# NAE 22:6

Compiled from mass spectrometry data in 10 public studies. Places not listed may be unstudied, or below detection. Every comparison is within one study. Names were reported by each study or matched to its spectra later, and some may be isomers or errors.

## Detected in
  blood plasma (Homo sapiens) | 2 studies
  bronchoalveolar lavage fluid (Macaca mulatta) | 1 study
  blood plasma (Macaca mulatta) | 1 study
  left lung (Macaca mulatta) | 1 study
  right lung (Macaca mulatta) | 1 study
  trachea (Macaca mulatta) | 1 study
  adipose tissue (Mus musculus) | 1 study
  small intestine contents (Mus musculus) | 1 study
  blood plasma (Mus musculus) | 1 study
  lung (Mus musculus) | 1 study
  blood serum (Mus musculus) | 1 study
  blood plasma (Ovis aries) | 1 study
  adipose tissue (Ovis aries) | 1 study
  carotid artery (Ovis aries) | 1 study
  pulmonary artery (Ovis aries) | 1 study
  hypothalamus (Rattus norvegicus) | 1 study

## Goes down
  adipose tissue of 2-week-old newborn lambs | chronic hypoxia vs normoxia | 2.3-fold (n=5)
  arterial plasma of fetal sheep | chronic hypoxia vs normoxia | 1.9-fold (n=4)